**Acetyl-CoA C-acetyltransferase (CELE_T02G5.7) in Caenorhabditis elegans**

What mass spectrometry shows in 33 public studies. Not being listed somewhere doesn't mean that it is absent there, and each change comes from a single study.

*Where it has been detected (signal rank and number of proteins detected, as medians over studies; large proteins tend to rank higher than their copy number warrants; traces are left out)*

- whole animal  rank 240 of 4300 (5 studies, 100 to 400)
- whole organism  rank 270 of 4100 (6 studies, 210 to 450)
- dauer larva  rank 240 of 3100 (1 study)
- larva  rank 280 of 3300 (1 study)
- gonad  rank 270 of 2500 (1 study)
- whole worm  rank 220 of 1400 (1 study)
- whole body  rank 260 of 1800 (9 studies, middle half 180 to 290)
- L4 larva  rank 310 of 1700 (1 study)
- intestine  rank 370 of 2100 (1 study)
- embryo  rank 360 of 1900 (1 study)
- young adult  rank 470 of 3000 (4 studies, 310 to 940)
- adult worm  rank 480 of 2100 (1 study)
- whole body (Caenorhabditis elegans with Salmonella enterica)  rank 210 of 320 (1 study)
- germline  rank 490 of 720 (1 study)

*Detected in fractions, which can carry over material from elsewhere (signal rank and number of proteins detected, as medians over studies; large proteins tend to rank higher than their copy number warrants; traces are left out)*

- whole-animal lysate, soluble fraction  rank 120 of 4000 (1 study)
- whole-animal lysate, insoluble fraction  rank 110 of 2700 (1 study)
- whole animal, insoluble fraction  rank 330 of 3900 (1 study)
- whole animal, polysomes  rank 650 of 2900 (1 study)

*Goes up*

- day 5 vs day 1 of adulthood, wild type [whole adult C. elegans worms]: 1.9x (n=4)
- daf-2(e1370) vs wild type, both at day 15 of adulthood [whole adult C. elegans worms]: 2.2x (n=4)

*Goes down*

- adult day 10 vs adult day 5 [single whole adult Caenorhabditis elegans worms]: 2x (n=10)
- day 6 vs day 0, wild type [insoluble protein aggregates from Caenorhabditis elegans]: 3.1x (n=3)
- day 15 vs day 1 of adulthood, wild type [whole adult C. elegans worms]: 2.1x (n=4)
- adult day 12 vs adult day 2, both control RNAi [whole adult Caenorhabditis elegans worms fed E. coli HT115]: 1.8x (n=5)

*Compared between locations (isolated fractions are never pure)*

- gonad vs intestine, tissue pooled from five worms [Caenorhabditis elegans]: 1.8x lower (n=4)